pqn-39 (Prion-like-(Q/N-rich)-domain-bearing protein), Caenorhabditis elegans [Q20576]

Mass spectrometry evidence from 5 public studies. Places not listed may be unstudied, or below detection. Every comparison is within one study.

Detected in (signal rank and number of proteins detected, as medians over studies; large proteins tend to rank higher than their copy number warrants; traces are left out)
- whole body: rank 3200 of 4900 (2 studies, 3200 to 3300)
- young adult: rank 3500 of 5400 (1 study)
- whole organism: rank 3600 of 5300 (1 study)

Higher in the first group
- day 5 vs day 1 of adulthood, wild type [whole adult C. elegans worms]: 2x (n=4)
- day 15 vs day 1 of adulthood, wild type [whole adult C. elegans worms]: 1.6x (n=4)
- adult day 12 vs adult day 2, both control RNAi [whole adult Caenorhabditis elegans worms fed E. coli HT115]: 1.5x (n=5)

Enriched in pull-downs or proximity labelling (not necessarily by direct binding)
- UV-crosslinked vs non-crosslinked oligo(dT) capture, wild type [oligo(dT) pull-downs from young adult wild-type Caenorhabditis elegans worms]: 280x (n=2)
- UV-crosslinked vs non-crosslinked oligo(dT) capture, vhl-1(ok161) mutant [oligo(dT) pull-downs from young adult vhl-1(ok161) mutant Caenorhabditis elegans worms]: 48x (n=2)